## 60S acidic ribosomal protein P2 (RPLP2), Gallus gallus [A0A1D5PMT8]

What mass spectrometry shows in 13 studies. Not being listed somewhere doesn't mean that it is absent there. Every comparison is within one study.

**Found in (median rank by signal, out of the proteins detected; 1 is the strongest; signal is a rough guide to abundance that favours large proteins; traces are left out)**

embryonic fibroblasts: rank 67 of 2300 (1 study)
midbrain: rank 120 of 5800 (1 study)
brain: rank 150 of 6300 (1 study)
chondrogenic micromass culture: rank 190 of 5900 (1 study)
DT40 cells: rank 230 of 5100 (2 studies, 69 to 390)
liver: rank 260 of 3300 (2 studies, 110 to 400)
skeletal muscle: rank 410 of 1000 (1 study)
bursa of Fabricius (Gallus gallus with Reticuloendotheliosis virus): rank 1200 of 5600 (1 study)
blood plasma: rank 410 of 660 (1 study)
breast muscle: rank 720 of 1300 (1 study)

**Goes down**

blood plasma of Ross 308 broiler chickens; resilient vs susceptible birds, 48 h after H7N1 HPAIV infection: 3.9x (n=2)
chondrogenic micromass cultures from chicken embryonic limb bud chondroprogenitor cells; day 6 vs day 1 of chondrogenic culture: 1.8x (n=3)

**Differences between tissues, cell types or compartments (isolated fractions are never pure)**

Gallus gallus embryo cells; migrasomes (collagen) vs cell body: 1.4x higher (n=3)

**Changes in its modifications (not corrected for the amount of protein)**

S29 phosphorylation (A0A1D5PMT8): chicken embryos (blastoderm); diapause (cold storage at 16 °C for about a week) vs fresh: 1.5x higher (n=3)